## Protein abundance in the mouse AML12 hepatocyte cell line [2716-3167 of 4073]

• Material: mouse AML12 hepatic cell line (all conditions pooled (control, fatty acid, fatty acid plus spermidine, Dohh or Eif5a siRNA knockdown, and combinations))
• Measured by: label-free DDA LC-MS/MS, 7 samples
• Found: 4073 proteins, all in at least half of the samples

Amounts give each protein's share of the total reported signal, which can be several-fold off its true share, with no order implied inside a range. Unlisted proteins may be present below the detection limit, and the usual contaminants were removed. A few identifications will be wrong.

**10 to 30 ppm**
gene,accession,protein
1700037H04Rik,F8WIU1,RIKEN cDNA 1700037H04 gene
1810030O07Rik,A2BDN9,Uncharacterized protein
Aaas,P58742,Aladin
Aatf,Q3URN5,Uncharacterized protein
Abca3,Q8R420,Phospholipid-transporting ATPase ABCA3
Abcf3,Q8K268,ATP-binding cassette sub-family F member 3
Abhd5,Q9DBL9,1-acylglycerol-3-phosphate O-acyltransferase ABHD5
Acp1,Q9D358,Low molecular weight phosphotyrosine protein phosphatase
Acsf3,Q3URE1,"Malonate--CoA ligase ACSF3, mitochondrial"
Adgre5,Q9Z0M6,Adhesion G protein-coupled receptor E5
Agap1,Q8BXK8,"Arf-GAP with GTPase, ANK repeat and PH domain-containing protein 1"
Agrn,M0QWP1,Agrin
Ahcyl2,Q68FL4,Putative adenosylhomocysteinase 3
Ahsa2,Q8N9S3,Activator of 90 kDa heat shock protein ATPase homolog 2
Aif1l,Q9EQX4,Allograft inflammatory factor 1-like
Aifm2,Q8BUE4,Ferroptosis suppressor protein 1
Akap13,A0A140LJJ5,A-kinase anchor protein 13
Akr1b7,P21300,Aldo-keto reductase family 1 member B7
Akt2,Q3TY95,Non-specific serine/threonine protein kinase
Alpl,B7XGA6,Alkaline phosphatase
Anapc1,B7ZNX2,Anaphase-promoting complex subunit 1
Anapc2,Q6ZPR8,Anaphase-promoting complex subunit 2
Ano10,Q8BH79,Anoctamin-10
App,P12023,Amyloid-beta precursor protein
Araf,P04627,Serine/threonine-protein kinase A-Raf
Arap1,Q4LDD4,"Arf-GAP with Rho-GAP domain, ANK repeat and PH domain-containing protein 1"
Arfgap1,Q9EPJ9,ADP-ribosylation factor GTPase-activating protein 1
Arhgap12,S4R221,Rho GTPase-activating protein 12
ARHGAP18,A0A2X0SYS9,ARHGAP18
Arhgef28,P97433,Rho guanine nucleotide exchange factor 28
Arid1b,A0A338P6U8,AT-rich interactive domain-containing protein 1B
Armc1,Q9D7A8,Armadillo repeat-containing protein 1
Armc6,Q8BNU0,Armadillo repeat-containing protein 6
Armc8,G3X920,Armadillo repeat-containing protein 8
Arrb1,J3QNU6,Beta-arrestin-1
As3mt,Q91WU5,Arsenite methyltransferase
Ate1,A0A1L1SQ41,Arginyl-tRNA--protein transferase 1
Atg4b,Q3UNF6,Cysteine protease
ATP6,A0A6M8TZJ8,ATP synthase subunit a
Atxn2l,Q3TGG2,Ataxin-2-like protein
Bad,Q61337,Bcl2-associated agonist of cell death
Bag5,Q8CI32,BAG family molecular chaperone regulator 5
Baiap2,Q8BKX1,BAR/IMD domain-containing adapter protein 2
Bak1,O08734,Bcl-2 homologous antagonist/killer
Bet1,O35623,BET1 homolog
Bola3,E9PX89,BolA-like protein 3
Bpnt2,Q80V26,"Golgi-resident adenosine 3',5'-bisphosphate 3'-phosphatase"
Bri3bp,Q8BXV2,BRI3-binding protein
Capg,Q3UJ44,Macrophage-capping protein
Capn5,Q3TDS7,Calpain catalytic domain-containing protein
Casp7,Q4FJQ4,Casp7 protein
Cbfb,Q08024,Core-binding factor subunit beta
Cbl,P22682,E3 ubiquitin-protein ligase CBL
Ccdc12,Q8R344,Coiled-coil domain-containing protein 12
Ccdc6,D3YZP9,Coiled-coil domain-containing protein 6
Ccnk,Q3U3M5,Cyclin-K
Cdk9,Q99J95,Cyclin-dependent kinase 9
Cdkn1b,P46414,Cyclin-dependent kinase inhibitor 1B
Cds2,Q99L43,Phosphatidate cytidylyltransferase 2
Cebpb,P28033,CCAAT/enhancer-binding protein beta
Cers6,H3BL08,Ceramide synthase 6
Cfap20,Q8BTU1,Cilia- and flagella-associated protein 20
Cgnl1,B2RY19,Cgnl1 protein
Chchd5,Q52KC5,Coiled-coil-helix-coiled-coil-helix domain containing 5
Chlsn,Q9CXL3,Cholesin
Chmp4c,Q9D7F7,Charged multivesicular body protein 4c
Chtf18,E9PVJ3,Chromosome transmission fidelity protein 18 homolog
Chuk,E9QNL4,Inhibitor of nuclear factor kappa-B kinase subunit alpha
Ciao2b,Q9D187,Cytosolic iron-sulfur assembly component 2B
Clns1a,Q923F1,"Chloride channel, nucleotide sensitive 1A"
Clybl,Q8R4N0,"Citramalyl-CoA lyase, mitochondrial"
Cmc1,Q9CVE7,COX assembly mitochondrial protein
Cnot2,A0A1S6GWJ6,NOT2_3_5 domain-containing protein
Cnot7,Q3V231,CCR4-NOT transcription complex subunit 7
Cog5,Q8C0L8,Conserved oligomeric Golgi complex subunit 5
Cog7,A0A0R4J0Q9,Component of oligomeric Golgi complex 7
Commd10,Q8JZY2,COMM domain-containing protein 10
Cops7b,Q3TDL0,PCI domain-containing protein
Cox15,Q8BJ03,Heme A synthase COX15
Cox7a2l,E9PZS8,"Cytochrome c oxidase subunit 7A-related protein, mitochondrial"
Cpd,O89001,Carboxypeptidase D
Cpsf4,E0CXT7,Cleavage and polyadenylation specificity factor subunit 4
Ctdp1,Q3U0S4,RNA polymerase II subunit A C-terminal domain phosphatase
Cth,Q8VCN5,Cystathionine gamma-lyase
Cul4a,Q3TCH7,Cullin-4A
Cuta,Q9CQ89,Protein CutA
Cux1,Q9JJB6,Protein CASP
Cwc22,Q8C5N3,Pre-mRNA-splicing factor CWC22 homolog
Cybc1,Q3TYS2,Cytochrome b-245 chaperone 1
Cyp2s1,Q9DBX6,Cytochrome P450 2S1
Dag1,Q62165,Dystroglycan 1
Dars2,Q8BIP0,"Aspartate--tRNA ligase, mitochondrial"
Dctn6,Q9WUB4,Dynactin subunit 6
Dcxr,Q91X52,L-xylulose reductase
Ddx47,Q9CWX9,Probable ATP-dependent RNA helicase DDX47
Ddx56,Q8BK66,RNA helicase
Degs1,O09005,Sphingolipid delta(4)-desaturase DES1
Dera,Q3THN2,2-deoxy-D-ribose 5-phosphate aldolase
Dhdh,Q8K0E9,Dhdh protein
Dhx36,Q8VHK9,ATP-dependent DNA/RNA helicase DHX36
Diaph2,K4PWM5,MDia3 isoform
Dipk2a,Q3USZ8,Divergent protein kinase domain 2A
Dis3l2,Q8CI75,DIS3-like exonuclease 2
Dlgap1,Q9D415,Disks large-associated protein 1
Dnaaf10,Q8BGF3,Dynein axonemal assembly factor 10
Dnaaf5,B9EJR8,Dynein axonemal assembly factor 5
Dnajb4,Q9D832,DnaJ homolog subfamily B member 4
Dnajb6,O54946,DnaJ homolog subfamily B member 6
Dnajc11,Q5U458,DnaJ homolog subfamily C member 11
Dpp7,Q9ET22,Dipeptidyl peptidase 2
Dr1,Q3UMQ2,Down-regulator of transcription 1
Dsp,E9Q557,Desmoplakin
Dusp16,Q99MG6,Map kinase phosphatase-M A1 isoform
Efemp1,Q8BPB5,EGF-containing fibulin-like extracellular matrix protein 1
Ehmt1,Q5DW34,Histone-lysine N-methyltransferase EHMT1
Eif2b2,Q8BK57,Uncharacterized protein
Eif2b3,B1AUN2,"Eukaryotic translation initiation factor 2B, subunit 3"
Enoph1,Q8BGB7,Enolase-phosphatase E1
Ep300,B2RWS6,Histone acetyltransferase p300
Epb41l5,Q8BGS1,Band 4.1-like protein 5
Epn2,Q69ZS5,MKIAA1065 protein
Eps15,H3BK65,Epidermal growth factor receptor substrate 15
Erlin1,Q91X78,Erlin-1
Etv6,P97360,Transcription factor ETV6
Exoc2,Q9D4H1,Exocyst complex component 2
Exoc8,Q6PGF7,Exocyst complex component 8
Exosc3,A0A1S6GWI6,Ribosomal RNA-processing protein 40
Fads3,Q9JJE7,Fatty acid desaturase 3
Fahd2a,Q3TC72,"Oxaloacetate tautomerase Fahd2a, mitochondrial"
Faim,D3Z3C1,Fas apoptotic inhibitory molecule 1
Fam3c,Q6NSU0,Protein FAM3C
Fbxw9,F8VPX2,F-box and WD-40 domain protein 9
Fcsk,Q7TMC8,L-fucose kinase
Fndc3a,Q8BX90,Fibronectin type-III domain-containing protein 3A
Frk,Q922K9,Tyrosine-protein kinase FRK
Frmd8,Q3UFK8,FERM domain-containing protein 8
Fth1,P09528,Ferritin heavy chain
Fxn,Q3TV21,Frataxin intermediate form
Fyco1,Q8VDC1,FYVE and coiled-coil domain-containing protein 1
Galns,Q571E4,N-acetylgalactosamine-6-sulfatase
Gcc2,Q8CHG3,GRIP and coiled-coil domain-containing protein 2
Gdpd5,A0A1L1STK0,Glycerophosphodiester phosphodiesterase domain-containing protein 5
Gemin4,Q3URX8,Gem-associated protein 4
Gk,Q64516,Glycerol kinase
Gnl1,P36916,Guanine nucleotide-binding protein-like 1
Gnl2,Q3UJL0,Nucleolar GTP-binding protein 2
Gnpda2,Q9CRC9,Glucosamine-6-phosphate deaminase 2
Golt1b,Q9CR60,Vesicle transport protein GOT1B
Gosr1,O88630,Golgi SNAP receptor complex member 1
Gpt,Q8QZR5,Alanine aminotransferase 1
Gpx1,P11352,Glutathione peroxidase 1
Gramd4,Q8CB44,GRAM domain-containing protein 4
Grcc10,O35127,Protein C10
Gstt3,Q99L20,Glutathione S-transferase theta-3
Gtf2e1,Q9D0D5,General transcription factor IIE subunit 1
Gtf3c5,Q8R2T8,General transcription factor 3C polypeptide 5
Guk1,E9Q7K1,Guanylate kinase
Gyg,K3W4S6,Glycogenin
H2bc26,Q8CGP0,Histone H2B type 3-B
Hars2,Q99KK9,"Histidine--tRNA ligase, mitochondrial"
Hbat1,A8DUV3,Alpha-globin
Hbs1l,Q69ZS7,HBS1-like protein
Hdac3,O88895,Histone deacetylase 3
Hdhd5,Q91WM2,Haloacid dehalogenase-like hydrolase domain-containing 5
Heatr5b,Q8C547,HEAT repeat-containing protein 5B
Hint2,Q5M9J2,Histidine triad nucleotide binding protein 2
Hmg20a,Q9DC33,High mobility group protein 20A
Hmgcl,P38060,"Hydroxymethylglutaryl-CoA lyase, mitochondrial"
Hnf1b,P27889,Hepatocyte nuclear factor 1-beta
Hsdl1,Q8BTX9,Inactive hydroxysteroid dehydrogenase-like protein 1
Ifi35,Q9D8C4,Interferon-induced 35 kDa protein homolog
Ifi47,Q99M59,Interferon gamma inducible protein 47
Il1rn,P25085,Interleukin-1 receptor antagonist protein
Inpp1,P49442,Inositol polyphosphate 1-phosphatase
Inpp5a,Q3TZT4,Inositol-polyphosphate 5-phosphatase
Inppl1,Q6P549,"Phosphatidylinositol 3,4,5-trisphosphate 5-phosphatase 2"
IntS13,Q8QZV7,Integrator complex subunit 13
Ints2,A0A1S6GWJ5,Uncharacterized protein
Ints4,Q8CIM8,Integrator complex subunit 4
Ints5,Q8CHT3,Integrator complex subunit 5
Ints8,Q80V86,Integrator complex subunit 8
Ipo11,Q8K2V6,Importin-11
Ipo8,Q7TMY7,Importin-8
Itgb3,O54890,Integrin beta-3
Kank2,Q8BX02,KN motif and ankyrin repeat domain-containing protein 2
Kcmf1,Q80UY2,E3 ubiquitin-protein ligase KCMF1
Kdsr,Q8CII3,3-ketodihydrosphingosine reductase
Klhdc4,G3X961,Kelch domain-containing protein 4
Kyat3,Q71RI9,Kynurenine--oxoglutarate transaminase 3
L3hypdh,Q9CXA2,Trans-L-3-hydroxyproline dehydratase
Lars2,Q14DP3,Leucyl-tRNA synthetase
Ldah,Q8BVA5,Lipid droplet-associated hydrolase
Lemd3,D3YU56,Inner nuclear membrane protein Man1
Leo1,Q5XJE5,RNA polymerase-associated protein LEO1
Lig3,K4DI59,DNA ligase
Llgl1,A0A0R4J0S4,Lethal(2) giant larvae protein homolog 1
Lnpk,Q7TQ95,Endoplasmic reticulum junction formation protein lunapark
Lrba,Q9ESE1,Lipopolysaccharide-responsive and beige-like anchor protein
Lrrc58,Q3UGP9,Leucine-rich repeat-containing protein 58
Lsm1,Q544C9,U6 snRNA-associated Sm-like protein LSm1
Ly75,A2AW86,Lymphocyte antigen 75
Lyn,Q3TCS3,Tyrosine-protein kinase
Lzic,Q8K3C3,Protein LZIC
Mad1l1,Q9WTX8,Mitotic spindle assembly checkpoint protein MAD1
Maged1,Q3UIL5,MAGE domain-containing protein
Magi1,A0A0R4J0S6,"Membrane-associated guanylate kinase, WW and PDZ domain-containing protein 1"
Mak16,Q8BGS0,Protein MAK16 homolog
Map7d1,A2AJI0,MAP7 domain-containing protein 1
Mapkapk2,A0A4P3APB9,Non-specific serine/threonine protein kinase
Mbnl2,A0A2K6EDM5,Muscleblind-like protein 2
Mdp1,Q9D967,Magnesium-dependent phosphatase 1
Mecp2,Q9Z2D6,Methyl-CpG-binding protein 2
Med12,A2AGH6,Mediator of RNA polymerase II transcription subunit 12
Mepce,Q8K3A9,7SK snRNA methylphosphate capping enzyme
Met,F8VQL0,HGF/SF receptor
Mff,A0A1S6GWG0,Mitochondrial fission factor
Mgat1,P27808,"Alpha-1,3-mannosyl-glycoprotein 2-beta-N-acetylglucosaminyltransferase"
Mia2,A0A1W2P711,Melanoma inhibitory activity protein 2
Mlf2,Q3UNV7,Uncharacterized protein
Mlkl,Q9D2Y4,Mixed lineage kinase domain-like protein
Mrpl13,Q9D1P0,Large ribosomal subunit protein uL13m
Mrpl17,Q9D8P4,Large ribosomal subunit protein bL17m
Mrpl32,Q9DCI9,Large ribosomal subunit protein bL32m
Mrpl40,Q3UKS6,Uncharacterized protein
Mrpl43,Q5RL20,"39S ribosomal protein L43, mitochondrial"
Mrpl50,Q8VDT9,Large ribosomal subunit protein mL50
Mrpl58,Q8R035,Large ribosomal subunit protein mL62
Mrps11,Q3U8Y1,"28S ribosomal protein S11, mitochondrial"
Mrps15,Q9DC71,Small ribosomal subunit protein uS15m
Mrps2,Q8BQ99,Uncharacterized protein
Mrps21,Q059G7,Mitochondrial ribosomal protein S21
Mrps25,Q9D125,Small ribosomal subunit protein mS25
Mrps6,P58064,Small ribosomal subunit protein bS6m
Msto1,E9PUB7,Protein misato homolog 1
Mtmr2,Q9Z2D1,"Phosphatidylinositol-3,5-bisphosphate 3-phosphatase MTMR2"
Mtor,Q9JLN9,Serine/threonine-protein kinase mTOR
Mtpap,Q9D0D3,"Poly(A) RNA polymerase, mitochondrial"
Myh14,K3W4R2,Myosin-14
Naa30,B7ZWG0,Nat12 protein
Naa40,Q8VE10,N-alpha-acetyltransferase 40
Nacc1,Q7TSZ8,Nucleus accumbens-associated protein 1
Napg,D3Z4B2,Gamma-soluble NSF attachment protein
Nat2,P50295,Arylamine N-acetyltransferase 2
Ndufaf7,Q9CWG8,"Protein arginine methyltransferase NDUFAF7, mitochondrial"
Ndufb4,Q4VAE8,Complex I-B15
Ndufb7,Q9CR61,NADH dehydrogenase [ubiquinone] 1 beta subcomplex subunit 7
Ndufv3,Q91WP8,Complex I-9kD
Necap2,Q3TBZ6,DUF1681 domain-containing protein
Nek9,Q69Z43,MKIAA1995 protein
Nelfb,A0A5H1ZRL3,Negative elongation factor B
Nfyc,P70353,Nuclear transcription factor Y subunit gamma
Nhlrc3,Q8CCH2,NHL repeat-containing protein 3
Noc3l,Q8VI84,Nucleolar complex protein 3 homolog
Nol11,Q8BJW5,Nucleolar protein 11
Nr3c1,P06537,Glucocorticoid receptor
Nras,Q4FJP3,Nras protein
Nrbp1,D3YUV1,Nuclear receptor-binding protein
Ntaq1,Q80WB5,Protein N-terminal glutamine amidohydrolase
Ntmt1,Q8R2U4,N-terminal Xaa-Pro-Lys N-methyltransferase 1
Nubp2,Q9R061,Cytosolic Fe-S cluster assembly factor NUBP2
Nudt2,P56380,Bis(5'-nucleosyl)-tetraphosphatase [asymmetrical]
Nudt4,Q4FJR0,Nudt4 protein
Nup188,Q6ZQH8,Nucleoporin NUP188
Nvl,Q9DBY8,Nuclear valosin-containing protein-like
Osbpl9,A0A1S6GWJ0,Oxysterol-binding protein
Oxa1l,Q3TC56,Uncharacterized protein
Pak1,G5E884,Non-specific serine/threonine protein kinase
Pak1ip1,Q9DCE5,p21-activated protein kinase-interacting protein 1
Pard6b,Q9JK83,Partitioning defective 6 homolog beta
Parn,A0A0R4J0P6,Poly(A)-specific ribonuclease PARN
Paxbp1,A0A1S6GWK5,GCFC domain-containing protein
Pcbd2,Q9CZL5,Pterin-4-alpha-carbinolamine dehydratase 2
Pcyt1a,P49586,Choline-phosphate cytidylyltransferase A
Pcyt2,Q3USD5,Uncharacterized protein
Pde12,Q3TIU4,"2',5'-phosphodiesterase 12"
Peak1,Q69Z38,Inactive tyrosine-protein kinase PEAK1
Pex5,O09012,Peroxisomal targeting signal 1 receptor
Pgs1,Q8BHF7,"CDP-diacylglycerol--glycerol-3-phosphate 3-phosphatidyltransferase, mitochondrial"
Phlda3,Q9WV95,Pleckstrin homology-like domain family A member 3
Phldb1,D3Z0X5,Pleckstrin homology-like domain family B member 1
Pi4k2a,Q2TBE6,Phosphatidylinositol 4-kinase type 2-alpha
Pigt,Q3U5R2,Uncharacterized protein
Pik3ca,P42337,"Phosphatidylinositol 4,5-bisphosphate 3-kinase catalytic subunit alpha isoform"
Pin4,Q9CWW6,Peptidyl-prolyl cis-trans isomerase NIMA-interacting 4
Pkn1,P70268,Serine/threonine-protein kinase N1
Pla2g15,Q8VEB4,Lysosomal phospholipase A and acyltransferase
Plaur,Q3U2D1,Urokinase plasminogen activator surface receptor
Pld3,O35405,5'-3' exonuclease PLD3
Plscr2,Q9DCW2,Phospholipid scramblase 2
Pnpo,Q91XF0,Pyridoxine-5'-phosphate oxidase
Poglut2,Q9JHP7,Protein O-glucosyltransferase 2
Poglut3,G5E897,Protein O-glucosyltransferase 3
Pold2,O35654,DNA polymerase delta subunit 2
Polr1c,A1L3C2,DNA-directed RNA polymerases I and III subunit RPAC1
Polr1d,P97304,DNA-directed RNA polymerases I and III subunit RPAC2
Polr2g,P62488,DNA-directed RNA polymerase II subunit RPB7
Ppcs,Q8VDG5,Phosphopantothenate--cysteine ligase
Ppp1r12c,Q3UMT1,Protein phosphatase 1 regulatory subunit 12C
Ppp3cb,A0A6B9EQU3,Serine/threonine-protein phosphatase
Pqbp1,Q91VJ5,Polyglutamine-binding protein 1
Prim2,P33610,DNA primase large subunit
Prkaca,P05132,cAMP-dependent protein kinase catalytic subunit alpha
Prkar2b,P31324,cAMP-dependent protein kinase type II-beta regulatory subunit
Prkcd,P28867,Protein kinase C delta type
Prrc2a,Q7TSC1,Protein PRRC2A
Psme4,Q5SSW2,Proteasome activator complex subunit 4
Ptbp2,Q91Z31,Polypyrimidine tract-binding protein 2
Ptov1,Q91VU8,Prostate tumor-overexpressed gene 1 protein homolog
Ptpn1,P35821,Tyrosine-protein phosphatase non-receptor type 1
Ptpn12,P35831,Tyrosine-protein phosphatase non-receptor type 12
Ptpn9,O35239,Tyrosine-protein phosphatase non-receptor type 9
Pum2,Q3UR91,Pumilio homolog 2
Pwp1,Q99LL5,Periodic tryptophan protein 1 homolog
Pwp2,Q8BU03,Periodic tryptophan protein 2 homolog
Q8C9M6,Q8C9M6,"39S ribosomal protein L33, mitochondrial"
Rab12,A2CG35,Ras-related protein Rab-12
Rab38,Q5FW76,Ras-related protein Rab
Rab3gap2,E9QKE4,Rab3 GTPase-activating protein non-catalytic subunit
Rab4b,Q4V9W8,Ras-related protein Rab-4
Rabac1,A0A0U1RPM3,PRA1 family protein
Rabep1,O35551,Rab GTPase-binding effector protein 1
Rabgap1,A2AWA9,Rab GTPase-activating protein 1
Rad50,P70388,DNA repair protein RAD50
Rai14,Q9EP71,Ankycorbin
Ramac,Q9CQY2,RNA guanine-N7 methyltransferase activating subunit
Rasa1,E9PYG6,RAS p21 protein activator 1
Rbbp9,A2AN96,Retinoblastoma binding protein 9
Rbm26,Q6NZN0,RNA-binding protein 26
Rbm27,Q5SFM8,RNA-binding protein 27
Rbm5,Q91YE7,RNA-binding protein 5
Rbm7,Q9CQT2,RNA-binding protein 7
Rcl1,Q9JJT0,RNA 3'-terminal phosphate cyclase-like protein
Rcor1,Q8CFE3,REST corepressor 1
Rhob,P62746,Rho-related GTP-binding protein RhoB
Ric8a,Q3TIR3,Chaperone Ric-8A
Rnaseh2a,Q9CWY8,Ribonuclease H2 subunit A
Rnf2,Q9CQJ4,E3 ubiquitin-protein ligase RING2
Rpa2,Q62193,Replication protein A 32 kDa subunit
Rrm2,P11157,Ribonucleoside-diphosphate reductase subunit M2
Rrp7a,D3U0D6,Kidney highly expressed protein 1
Rufy3,A0A0G2JFT8,Protein RUFY3
Scamp1,Q3TD71,Secretory carrier-associated membrane protein
Sdf2l1,Q9ESP1,Stromal cell-derived factor 2-like protein 1
Sel1l,Q5DTL8,MKIAA4137 protein
Senp3,Q9EP97,Sentrin-specific protease 3
Sephs2,P97364,"Selenide, water dikinase 2"
Serhl,Q3U3G8,Serine hydrolase-like protein
Setd1a,E9PYH6,Histone-lysine N-methyltransferase SETD1A
Sh3bgrl2,A0A087WS96,SH3 domain-binding glutamic acid-rich-like protein
Sh3d19,A0A571BEF4,SH3 domain-containing protein 19
Shc1,P98083,SHC-transforming protein 1
Sirt2,Q8VDQ8,NAD-dependent protein deacetylase sirtuin-2
Skic3,F8VPK0,Superkiller complex protein 3
Slc12a4,F8WIJ0,Solute carrier family 12 member 4
Slc35a4,A0A087WQH8,Probable UDP-sugar transporter protein SLC35A4
Slmap,Q3URD3,Sarcolemmal membrane-associated protein
Smad3,Q8BUN5,Mothers against decapentaplegic homolog 3
Snap29,Q9ERB0,Synaptosomal-associated protein 29
Snf8,Q9CZ28,Vacuolar-sorting protein SNF8
Snx15,Q91WE1,Sorting nexin-15
Snx4,Q91YJ2,Sorting nexin-4
Soat1,Q06EZ3,O-acyltransferase
Spg7,Q3ULF4,Mitochondrial inner membrane m-AAA protease component paraplegin
Sppl2a,Q9JJF9,Signal peptide peptidase-like 2A
Sptlc2,P97363,Serine palmitoyltransferase 2
Sra1,Q80VJ2,Steroid receptor RNA activator 1
Srgap2,Q91Z67,SLIT-ROBO Rho GTPase-activating protein 2
Srp14,P16254,Signal recognition particle 14 kDa protein
Ssh3,Q8K330,Protein phosphatase Slingshot homolog 3
Stag1,Q9D3E6,Cohesin subunit SA-1
Strip1,Q3UGC1,Uncharacterized protein
Strn,O55106,Striatin
Strn4,P58404,Striatin-4
Stx5a,I1E4X1,Syntaxin 5A
Stxbp1,O08599,Syntaxin-binding protein 1
Sun1,Q9D666,SUN domain-containing protein 1
Surf4,Q64310,Surfeit locus protein 4
Surf6,Q3V1X4,Uncharacterized protein
Suz12,Q80U70,Polycomb protein Suz12
Swap70,Q6A028,Switch-associated protein 70
Synrg,V9GX40,Synergin gamma
Taco1,Q8K0Z7,Translational activator of cytochrome c oxidase 1
Tars2,Q3UQ84,"Threonine--tRNA ligase, mitochondrial"
Tbc1d9b,Q5SVR0,TBC1 domain family member 9B
Tbcc,A0A0R4J0M1,Tubulin-folding cofactor C
Tex264,E9Q137,Testis-expressed protein 264 homolog
Thyn1,Q91YJ3,Thymocyte nuclear protein 1
Tia1,P52912,Cytotoxic granule associated RNA binding protein TIA1
Timm17b,Q3UBR8,Mitochondrial import inner membrane translocase subunit TIM17
Tjp1,P39447,Tight junction protein 1
Tle3,Q80TC1,MKIAA1547 protein
Tmem120a,Q8C1E7,Transmembrane protein 120A
Tmem126a,Q9D8Y1,Transmembrane protein 126A
Tmem30a,Q8VEK0,Cell cycle control protein 50A
Tmem98,Q91X86,Transmembrane protein 98
Tmt1a,Q1XG79,UbiE1
Tmtc3,G5E8C4,Dolichyl-phosphate-mannose--protein mannosyltransferase
Tor1aip2,Q8BYU6,Torsin-1A-interacting protein 2
Tpd52l1,B2RUC1,Tpd52l1 protein
Tpk1,Q9R0M5,Thiamine pyrophosphokinase 1
Tprkb,Q8QZZ7,EKC/KEOPS complex subunit Tprkb
Triap1,Q9D8Z2,TP53-regulated inhibitor of apoptosis 1
Trim33,Q99PP7,E3 ubiquitin-protein ligase TRIM33
Trip13,Q3UA06,Pachytene checkpoint protein 2 homolog
Trip6,Q9Z1Y4,Thyroid receptor-interacting protein 6
Trmt1l,A0A0R4J0U8,TRMT1-like protein
Trmt6,Q8CE96,tRNA (adenine(58)-N(1))-methyltransferase non-catalytic subunit TRM6
Trp53rkb,Q543M9,Non-specific serine/threonine protein kinase
Tsen15,Q8R3W5,tRNA-splicing endonuclease subunit Sen15
Tsen34,Q8BMZ5,tRNA-splicing endonuclease subunit Sen34
Tspan31,Q9CQ88,Tetraspanin-31
Ttc33,Q9D6K7,Tetratricopeptide repeat protein 33
Tubgcp2,Q3TIB7,Gamma-tubulin complex component
Tubgcp3,P58854,Gamma-tubulin complex component 3
Tut1,Q8R3F9,Speckle targeted PIP5K1A-regulated poly(A) polymerase
Twf2,Q9Z0P5,Twinfilin-2
Txlna,Q3UD58,Uncharacterized protein
Ube2a,Q9Z255,Ubiquitin-conjugating enzyme E2 A
Ube2e1,Q541Z5,UBC core domain-containing protein
Ube2g2,Q3UWG7,UBC core domain-containing protein
Ube3c,Q80U95,Ubiquitin-protein ligase E3C
Ubqln2,Q9QZM0,Ubiquilin-2
Uck2,Q8C476,Uridine-cytidine kinase
Uckl1,Q91YL3,Uridine-cytidine kinase-like 1
Ufsp2,Q99K23,Ufm1-specific protease 2
Ugt1a7,Q6ZQM8,UDP-glucuronosyltransferase 1A7
Upf2,A2AT37,Regulator of nonsense transcripts 2
Uprt,B1AVZ0,Uracil phosphoribosyltransferase homolog
Utp20,E9QK83,Small subunit processome component 20 homolog
Utp3,Q9JI13,Something about silencing protein 10
Utp6,Q8VCY6,U3 small nucleolar RNA-associated protein 6 homolog
Vmp1,Q99KU0,Vacuole membrane protein 1
Vps13c,Q8BX70,Intermembrane lipid transfer protein VPS13C
Vps16,G3X8X7,Vacuolar protein sorting-associated protein 16 homolog
Vps26c,O35075,Vacuolar protein sorting-associated protein 26C
Vps37c,Q8R105,Vacuolar protein sorting-associated protein 37C
Vps4a,Q3TDX2,Vesicle-fusing ATPase
Vps50,Q8CI71,Syndetin
Vps53,Q3TJT1,Vacuolar protein sorting-associated protein 53 homolog
Wdhd1,A0A2K6EDP7,WD repeat and HMG-box DNA-binding protein 1
Wdr13,Q32P16,WD repeat domain 13
Wdr33,Q8K4P0,pre-mRNA 3' end processing protein WDR33
Wdr55,Q9CX97,WD repeat-containing protein 55
Xpo4,A0A0R4J254,Exportin-4
Yap1,P46938,Transcriptional coactivator YAP1
Ybx3,Q9JKB3,Y-box-binding protein 3
Yif1b,Q9CX30,Protein YIF1B
Ythdf1,A2AWN8,YTH domain-containing family protein 1
Zc3h4,Q6ZPZ3,Zinc finger CCCH domain-containing protein 4
Zc3h7b,F8VPP8,Zinc finger CCCH type-containing 7B
Zcchc8,Q9CYA6,Zinc finger CCHC domain-containing protein 8
Zdhhc13,Q9CWU2,Palmitoyltransferase ZDHHC13